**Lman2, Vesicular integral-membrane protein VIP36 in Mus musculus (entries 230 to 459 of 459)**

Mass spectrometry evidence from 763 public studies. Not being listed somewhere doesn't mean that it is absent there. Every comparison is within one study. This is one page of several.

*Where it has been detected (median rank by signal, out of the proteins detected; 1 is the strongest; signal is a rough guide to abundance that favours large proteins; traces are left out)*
  N9 microglia — rank 1400 of 6300 (1 study)
  muscle-tendon junction — rank 1100 of 3400 (1 study)
  paw skin — rank 1500 of 6900 (2 studies, 1300 to 1800)
  quadriceps muscle — rank 1200 of 4200 (2 studies, 830 to 1500)
  CT26 cells — rank 840 of 2100 (1 study)
  reprogrammed hepatocytes — rank 1100 of 3800 (1 study)
  embryo head — rank 1600 of 7400 (1 study)
  NCU10K cells — rank 1100 of 3600 (1 study)
  hippocampal neurons — rank 1600 of 7300 (2 studies, 1100 to 2100)
  cortical neurons — rank 1400 of 5200 (8 studies, middle half 1200 to 2300)
  midbrain — rank 1400 of 5100 (1 study)
  fetal liver HSPCs — rank 1200 of 3800 (1 study)
  triceps brachii muscle — rank 870 of 2000 (1 study)
  naive CD8+ T cells — rank 1400 of 4700 (2 studies, 1300 to 1400)
  activated splenocytes — rank 1400 of 5000 (1 study)
  Pfa1 cells — rank 1300 of 4100 (1 study)
  forepaw — rank 1200 of 3500 (1 study)
  hepatocellular carcinoma tumor — rank 670 of 1100 (1 study)
  bone marrow-derived macrophages (Mus musculus with Mycobacterium avium) — rank 940 of 2100 (1 study)
  lung tumor — rank 1400 of 5000 (2 studies, 1200 to 1700)
  retinal progenitor cells — rank 1400 of 4700 (1 study)
  aortic root — rank 1000 of 2400 (1 study)
  heart — rank 1300 of 4100 (29 studies, middle half 1000 to 1600)
  cecal submucosal edema — rank 930 of 2100 (1 study)
  blastocyst — rank 1400 of 4300 (4 studies, 760 to 2300)
  mammary xenograft tumor (Homo sapiens with Mus musculus) — rank 1900 of 8100 (1 study)
  gastrocnemius muscle — rank 1200 of 3400 (5 studies, 730 to 1700)
  B cells — rank 1600 of 6000 (3 studies, 1100 to 2100)
  cortical astrocytes — rank 1700 of 6500 (1 study)
  NSC-34 cells — rank 1700 of 6300 (1 study)
  activated T cells — rank 1000 of 2300 (1 study)
  TtT/GF cells — rank 950 of 2000 (1 study)
  hypothalamus — rank 1700 of 6200 (6 studies, 1200 to 2100)
  hippocampal graft (Homo sapiens with Mus musculus) — rank 1900 of 7600 (1 study)
  neural retina — rank 1700 of 6200 (2 studies)
  retina — rank 1400 of 4500 (9 studies, middle half 1100 to 1600)
  aortic arch — rank 970 of 1900 (2 studies, 810 to 1100)
  lens — rank 1200 of 3100 (2 studies, 1100 to 1300)
  neocortex — rank 1600 of 5100 (1 study)
  soleus muscle — rank 1600 of 4900 (4 studies, 1000 to 1900)
  iKras PDAC cells — rank 1600 of 5100 (1 study)
  dentate gyrus granule cell layer — rank 1400 of 3700 (1 study)
  forebrain — rank 2000 of 7600 (1 study)
  skeletal muscle fibers — rank 990 of 1800 (1 study)
  cortical GFP-negative cells — rank 1500 of 3900 (2 studies, 1300 to 1600)
  alveolar type 2 cells — rank 1400 of 3700 (1 study)
  hippocampal CA pyramidal cell layer — rank 1500 of 3800 (1 study)
  mixed forebrain culture — rank 1400 of 3300 (1 study)
  mini-oocytes — rank 1900 of 6000 (1 study)
  tibialis anterior muscle — rank 1200 of 2500 (2 studies, 1100 to 1300)
  abscess interface (Mus musculus with Staphylococcus aureus) — rank 1200 of 2200 (1 study)
  thalamus — rank 2400 of 8800 (1 study)
  cortex — rank 1900 of 5400 (2 studies, 1500 to 2200)
  cortico-hippocampal neurons — rank 1600 of 3800 (1 study)
  renal proximal tubule cells — rank 1200 of 2000 (1 study)
  colon enterocytes — rank 1000 of 1500 (1 study)
  mIMCD-3 cells — rank 1900 of 5100 (2 studies, 1100 to 2700)
  brain — rank 2000 of 5800 (33 studies, middle half 1700 to 2600)
  spermatogonia — rank 2100 of 5900 (2 studies, 1100 to 3000)
  heart infarct border zone — rank 1500 of 2900 (1 study)
  muscle satellite cells — rank 1400 of 2700 (1 study)
  kidney cortex — rank 1100 of 1700 (1 study)
  nucleus accumbens — rank 2000 of 5400 (1 study)
  colon absorptive progenitor cells — rank 1100 of 1600 (1 study)
  heart left ventricle — rank 1800 of 4200 (5 studies, 760 to 2000)
  lung tumor-derived cells — rank 1300 of 2000 (1 study)
  pre-B cells — rank 1600 of 3000 (2 studies, 1400 to 1800)
  brainstem — rank 2100 of 5000 (2 studies, 1700 to 2400)
  MH22a cells — rank 2400 of 6300 (1 study)
  reticulocytes — rank 1300 of 1900 (1 study)
  cultured hippocampal neurons — rank 2000 of 4400 (1 study)
  hippocampus — rank 2100 of 4800 (31 studies, middle half 1500 to 2600)
  Pfa1 embryonic fibroblasts — rank 1300 of 1900 (1 study)
  MPC3 cells — rank 1600 of 2500 (1 study)
  cerebral cortex — rank 2200 of 5000 (13 studies, middle half 1600 to 2700)
  rectus femoris muscle — rank 1600 of 2700 (1 study)
  kidney abscess (Mus musculus with Staphylococcus aureus) — rank 1400 of 2100 (1 study)
  preCFU-E bone marrow progenitors — rank 2100 of 4400 (1 study)
  cortical neurons (Mus musculus with West Nile virus) — rank 2300 of 4800 (1 study)
  spinal cord — rank 2400 of 5300 (2 studies, 1700 to 3000)
  muscle — rank 1900 of 3500 (2 studies, 1500 to 2400)
  corpus callosum — rank 2400 of 5100 (2 studies, 1800 to 3000)
  kidney medullary cells — rank 2200 of 4200 (1 study)
  striatum — rank 2800 of 6100 (6 studies, 1600 to 3700)
  dentate gyrus — rank 2500 of 4700 (1 study)
  CGR8 cells — rank 2900 of 6000 (1 study)
  E0771 cells — rank 2900 of 6000 (1 study)
  ventral tegmental area — rank 2200 of 3200 (1 study)
  prefrontal cortex — rank 3000 of 5600 (4 studies, 2200 to 3200)
  induced regulatory T cells — rank 2500 of 3800 (1 study)

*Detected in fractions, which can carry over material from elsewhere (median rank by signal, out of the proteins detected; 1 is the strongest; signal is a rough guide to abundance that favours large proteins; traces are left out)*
  mesothelial cells, membranes — rank 68 of 6000 (1 study)
  lung, extracellular vesicles — rank 63 of 2600 (1 study)
  adipocytes, extracellular vesicles — rank 54 of 1800 (1 study)
  COPI vesicles — rank 38 of 560 (1 study)
  small intestinal epithelial cells, membranes — rank 170 of 6400 (1 study)
  splenic dendritic cells, plasma membrane — rank 87 of 1400 (1 study)
  placenta, extracellular vesicles — rank 96 of 1200 (1 study)
  bone marrow, membranes — rank 280 of 8500 (1 study)
  brain, extracellular vesicles — rank 210 of 2100 (3 studies, 200 to 290)
  splenic dendritic cells, intracellular compartment — rank 180 of 1500 (1 study)
  embryonic fibroblasts, membranes — rank 320 of 3700 (1 study)
  GT1-7 cells, mitochondria — rank 320 of 3400 (1 study)
  blood serum, depleted of abundant proteins — rank 230 of 1700 (2 studies, 190 to 260)
  hepatic stellate cells, membranes — rank 360 of 3900 (1 study)
  intestine, integral membranes — rank 260 of 1900 (1 study)
  GT1-7 cells, light organelle pellet — rank 350 of 3500 (1 study)
  M1 myeloid leukemia cells, cell surface — rank 180 of 800 (1 study)
  primary myoblasts, cytoplasm — rank 420 of 3800 (1 study)
  embryonic stem cells, cell surface — rank 220 of 1000 (1 study)
  spleen, integral membranes — rank 330 of 2200 (1 study)
  liver, cytoplasm — rank 590 of 6600 (1 study)
  brown adipocytes, mitochondria — rank 410 of 3200 (1 study)
  gonadal white adipocytes, culture medium — rank 610 of 6900 (1 study)
  liver, mitochondria — rank 410 of 2600 (2 studies, 300 to 520)
  8661 pancreatic cancer cells, culture medium — rank 420 of 2600 (1 study)
  kidney, integral membranes — rank 360 of 1700 (1 study)
  urinary bladder, integral membranes — rank 370 of 1800 (1 study)
  E0771 LM2 cells, plasma membrane — rank 510 of 3300 (1 study)
  brain microvessels, microvascular fragments — rank 880 of 9100 (1 study)
  C2C12 cells, cytoplasm — rank 830 of 6900 (1 study)
  9091 pancreatic cancer cells, culture medium — rank 540 of 2700 (1 study)
  RAW264.7 cells, phagosomes — rank 550 of 2800 (1 study)
  J774 macrophages, light membranes — rank 580 of 3100 (1 study)
  stem cells, chromatin — rank 690 of 4300 (1 study)
  dental epithelium, nucleus — rank 470 of 2000 (1 study)
  lung, integral membranes — rank 500 of 2200 (1 study)
  primary hepatocytes, culture medium — rank 580 of 2900 (1 study)
  bone marrow-derived macrophages, phagosomes — rank 510 of 2100 (1 study)
  heart, membranes — rank 780 of 4900 (1 study)
  primary hepatocytes, insoluble fraction — rank 540 of 2200 (1 study)
  reprogrammed hepatocytes, culture medium — rank 490 of 1700 (1 study)
  intestinal organoids, mitochondria — rank 630 of 2700 (1 study)
  neocortex, polysomes — rank 550 of 2000 (1 study)
  pancreatic cancer cells, culture medium — rank 670 of 2800 (1 study)
  neocortex, 80S ribosomes — rank 630 of 2200 (1 study)
  pluripotent stem cells, chromatin — rank 1000 of 5600 (1 study)
  T-cell blasts, T-cell immunological synaptosomes — rank 800 of 3300 (1 study)
  T-cell blasts, exosomes — rank 820 of 3500 (1 study)
  pancreas, soluble fraction — rank 890 of 4000 (1 study)
  liver, nuclear extract — rank 1100 of 6500 (1 study)
  liver, membranes — rank 990 of 3500 (1 study)
  bone marrow neutrophils, neutrophil extracellular traps (Mus musculus with SFTS virus) — rank 1100 of 4200 (1 study)
  kidney, nuclear extract — rank 1500 of 7200 (1 study)
  lung, nuclear extract — rank 1500 of 7400 (1 study)
  gastrocnemius muscle, soluble fraction — rank 1200 of 4300 (1 study)
  small intestinal epithelial cells, cytosol — rank 1400 of 4900 (1 study)
  bone marrow, cytoplasm — rank 2100 of 7300 (1 study)

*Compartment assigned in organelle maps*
  endoplasmic reticulum and golgi apparatus — E14TG2a cells
  endoplasmic reticulum-golgi intermediate compartment and cis-golgi — cortical neurons

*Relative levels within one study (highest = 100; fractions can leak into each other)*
  liver 100, kidney 57, brain 23
  tendon 100, muscle-tendon junction 33, skeletal muscle 28
  BV-2 cells 100, cultured microglia 80, microglia 41
  liver 100, kidney 71, brain 30
  subcutaneous white adipose tissue 100, gonadal adipose tissue 99, stomach 95, large intestine 69, down to skeletal muscle 20
  sciatic nerve 100, dorsal root ganglion 68, paw skin 37, dorsal spinal cord 29
  fractions of neural stem cells: whole 100, nucleus 81, cytosol 39
  fractions of 4T1 cells: motile vesicles 100, 2800 g pellet 64, blebbisomes 26, large extracellular vesicles 23, down to small extracellular vesicles 11

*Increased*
  Myc knockout vs control [splenic follicular B cells from mice, sorted and activated in culture with anti-IgM and IL-4 for 24 h]: 1.6× (n=3)
  activated vs naive [primary B cells from mouse lymph nodes]: 1.6× (n=3)
  Compound 27 Elovl1 inhibitor (5 days) vs vehicle [cytoplasmic fraction of bone marrow cells from INR leukemic mice co-cultured with bone marrow endothelial cells]: 1.6× (n=3)
  cold (6 °C) for 7 days vs thermoneutrality (30 °C) [crude mitochondrial fraction from brown adipose tissue of adult mice]: quantified only in cold 7 d (n=3)
  Igf2 GGCT motif deletion vs wild type [C2C12 mouse myoblast cell lysates]: 1.5×
  insulin (10 nM, 6 h) vs untreated [conditioned serum-free medium of differentiated C2C12 myotubes]: 2.1× (n=5)
  CD3/CD28 activation for 48 h vs non-stimulated, empty vector [primary CD4+ T cells from mice transduced with an empty vector]: 1.5× (n=4)
  A30P alpha-synuclein transgenic vs wild type, at 18 months of age [cerebrospinal fluid of mice]: 1.7× (n=6)
  18 months vs 3 months of age, A30P transgenic [cerebrospinal fluid of mice]: 1.5× (n=6)
  Dmxl1 and Dmxl2 double knockout vs control sgRNA [conditioned Opti-MEM medium (secretome) of doxycycline-induced Cas9 mouse embryonic fibroblasts]: 3.9× (n=5)
  Slc33a1 knockout with empty vector vs Slc33a1 cDNA add-back [Slc33a1 knockout KPK mouse lung cancer cells]: 1.4× (n=3)
  DEN-induced tumor vs saline-treated liver [mitochondria isolated from liver of adult C3H/HeJ mice]: 1.8× (n=8)
  DEN-induced tumor vs nontumor tissue of DEN-treated mice [mitochondria isolated from liver of adult C3H/HeJ mice]: 1.8× (n=9)
  IL-4 and IL-33 vs untreated [cultured primary mouse mast cells]: 1.6× (n=4)
  IgE, IL-4 and IL-33 vs untreated [cultured primary mouse mast cells]: 1.8× (n=4)
  day 21 vs day 7 of osteogenic differentiation [matrix vesicles isolated from extracellular matrix of MC3T3-E1 mouse osteoblast cultures]: 2.5× (n=3)
  APP NL-G-F knock-in vs wild type, 12 months old [CD11b-positive microglia isolated from cerebrum of mice]: 1.7× (n=3)
  cycloheximide vs control [mouse NIH/3T3 fibroblasts]: 1.6× (n=4)
  postnatal day 15 vs day 10 [oocytes isolated from mouse ovaries]: 3.2× (n=6)
  postnatal day 21 vs day 15 [oocytes isolated from mouse ovaries]: 1.5× (n=6)
  24 h 2D culture of primary hepatocytes vs whole liver [primary hepatocytes isolated from liver of adult male C57BL/6NTac mice and 2D-cultured vs liver of adult male C57BL/6NTac mice]: 1.7× (n=8)
  zygotene vs leptotene spermatocytes [sorted male germ cells from mouse testis]: 2.8× (n=3)
  activated (CD11a-positive) vs control (CD11a-negative) CD4+ T cells, in wild-type mice [flow-sorted splenic CD4+ T cells from Plasmodium chabaudi-infected mice at day 6 of infection]: 2.6× (n=3)
  activated (CD11a-positive) vs control (CD11a-negative) CD4+ T cells, in P2rx7 knockout mice [flow-sorted splenic CD4+ T cells from Plasmodium chabaudi-infected mice at day 6 of infection]: 3× (n=3)
  high-fat diet vs control diet [subcutaneous white adipose tissue of adult male C57BL/6 mice]: 1.8× (n=6)
  high-fat diet in low responders vs control diet [subcutaneous white adipose tissue of adult male C57BL/6 mice]: 1.8× (n=5)
  hypoxia vs normoxia, wild type [murine T cells]: 1.7× (n=4)
  proximal tubule megalin deletion vs Cre-negative control, before cardiac arrest and CPR [24 h urine collections from adult LRP2(fl/fl);apoE-Cre mice]: 3.5× (n=2)

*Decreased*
  trametinib plus nintedanib (3 days) vs untreated [secreted proteins in concentrated culture supernatant of mouse 9091 pancreatic cancer cells]: 3.6× (n=3)
  trametinib plus nintedanib (7 days) vs untreated [secreted proteins in concentrated culture supernatant of mouse 9091 pancreatic cancer cells]: 2.4× (n=3)
  MYCi361 vs untreated, both activated [primary B cells from mouse lymph nodes]: 1.7× (n=3)
  Ctage5/Mea6 conditional knockout vs wild type [brain of P14 mice]: 1.7× (n=3)
  AGN192403 vs vehicle [anti-CD3-activated CD8 T cells from spleens of OT-I/Cas9 mice, expanded in culture]: 6.8× (n=3)
  Tmed10 knockout vs non-targeting control sgRNA [anti-CD3-activated CD8 T cells from spleens of OT-I/Cas9 mice, expanded in culture]: 4.1× (n=6)
  pexidartinib (PLX3397) microglia depletion vs untreated control [cerebrospinal fluid of 3-month-old C57BL/6J mice]: 1.6× (n=9)
  medium from Atg7 knockout adipocytes vs medium from wild type adipocytes, both on high-fat diet [medium conditioned for 24 h by gonadal white adipose tissue adipocytes from high-fat-diet-fed mice]: 1.5× (n=4)
  type 2 diabetes (DMSO vehicle) vs healthy control [hippocampus of adult mice]: 1.7× (n=4)
  transfected Kdo2-lipid A (1 ng/mL, 24 h) vs untreated [immortalized bone-marrow-derived macrophages from mice]: 6.2× (n=3)
  postnatal day 30 vs postnatal day 1, wild type [whole lenses of postnatal day 30 C57BL/6J mice vs whole lenses of postnatal day 1 C57BL/6J mice]: 1.5× (n=3)
  liver-specific Lonp1 knockout vs wild type [liver of mice]: 1.7× (n=3)
  pirfenidone vs vehicle in Nedd4-2 conditional knockout mice [lungs of adult mice with doxycycline-inducible Nedd4-2 deletion in lung epithelial cells and littermate controls]: 1.6× (n=8)
  450 mOsm/l medium vs 350 mOsm/l control, both at 37 °C [quiescent primary lung fibroblasts from mice, grown to confluence in culture]: 1.9× (n=2)
  4F mini-oocytes (day 21) vs in vivo fully grown oocytes [oocyte-like cells (mini-oocytes) induced in culture from mouse embryonic stem cells vs fully grown oocytes collected from ovaries of mice]: 4× (n=3)
  8F mini-oocytes (day 21) vs in vivo fully grown oocytes [oocyte-like cells (mini-oocytes) induced in culture from mouse embryonic stem cells vs fully grown oocytes collected from ovaries of mice]: 2.1× (n=3)
  BB94 vs DMSO [conditioned medium of cultured pancreatic cancer cells derived from KPCP mouse tumors]: 12× (n=3)

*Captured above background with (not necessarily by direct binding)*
  FZD4-BioID pull-down vs GFP-BioID pull-down [streptavidin pull-downs of V5-FZD4-BioID from mouse bEnd.3 brain endothelial cells vs streptavidin pull-downs of GFP-BioID from mouse bEnd.3 brain endothelial cells]: 2.9× (n=2)
  TurboID-expressing cells vs untransduced cells, both with biotin and PBS [streptavidin pull-downs of biotinylated proteins from BV-2 mouse microglia expressing TurboID alone vs streptavidin pull-downs of biotinylated proteins from untransduced BV-2 mouse microglia]: quantified only in TurboID PBS (n=3)
  CD5-OST pull-down vs wild-type control pull-down, anti-CD3 and anti-CD4 stimulation for 30 s [Strep-Tactin pull-downs from short-term expanded primary CD4+ T cells of mice]: 6× (n=3)
  CD5-OST pull-down vs wild-type control pull-down, anti-CD3 and anti-CD4 stimulation for 120 s [Strep-Tactin pull-downs from short-term expanded primary CD4+ T cells of mice]: 6.2× (n=3)
  CD5-OST pull-down vs wild-type control pull-down, anti-CD3 and anti-CD4 stimulation for 300 s [Strep-Tactin pull-downs from short-term expanded primary CD4+ T cells of mice]: 9.4× (n=3)
  CD5-OST pull-down vs wild-type control pull-down, pervanadate for 300 s [Strep-Tactin pull-downs from short-term expanded primary CD4+ T cells of mice]: 7.2× (n=3)
  CD2-OST pull-down vs untagged wild-type control, non-stimulated [Strep-Tactin pull-downs from primary CD4+ T cells of mice]: 3.3× (n=3)
  photocatalyst CAT-S labeling vs no-catalyst control [streptavidin pull-downs of mitochondrial proximity-labeled proteins from dissociated kidney cells of healthy C57BL/6 mice]: 2.9× (n=3)
  GFP-liprin-α1 pull-down vs GFP alone, basal glucose [anti-GFP pull-downs from mouse MIN6 cells expressing GFP-liprin-α1 vs anti-GFP pull-downs from mouse MIN6 cells expressing GFP]: quantified only in Liprin basal (n=3)

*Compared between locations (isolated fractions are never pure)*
  MoVes vs small EVs [extracellular vesicles from mouse 4T1 breast cancer cells]: 10× higher (n=3)
  MoVes vs large EVs [extracellular vesicles from mouse 4T1 breast cancer cells]: 3.8× higher (n=3)
  brain capillary fraction vs whole brain lysate [Mus musculus]: 3× higher (n=4)
  isolated brain endothelial cells vs full brain tissue [Mus musculus]: 2.6× higher (n=4)
  secretory progenitors and deep crypt secretory cells vs stem cells [Mus musculus]: 1.9× higher (n=3)
  dorsal spinal cord vs dorsal root ganglia [Mus musculus]: 2.3× lower (n=6)
  kidney vs brain [Mus musculus]: 2.4× higher (n=2)
  liver vs brain [Mus musculus]: 4.3× higher (n=2)
  liver vs brain [Mus musculus]: 3.4× higher (n=2)
  lung vs kidney [Mus musculus]: 1.5× higher (n=3)
  lung vs liver [Mus musculus membranes]: 2.7× higher (n=3)
  lung vs liver, ZT10 [Mus musculus nuclear extract]: 1.9× lower (n=3)
  sorted mast cells vs total peritoneal exudate cells [Mus musculus]: 1.7× higher (n=6)
  pDC vs cDC2 [Mus musculus]: 1.6× higher (n=4)
  outer nuclear layer vs photoreceptor segments, in control mice [Mus musculus]: 1.7× higher (n=6)
  epithelial cell-enriched fraction vs whole jejunum tissue [Mus musculus]: 1.6× higher (n=9)
  tendon vs central muscle [soleus muscle of mice, dissected into parts]: 3.4× higher (n=4)
  tendon vs muscle-tendon junction [soleus muscle of mice, dissected into parts]: 2.8× higher (n=4)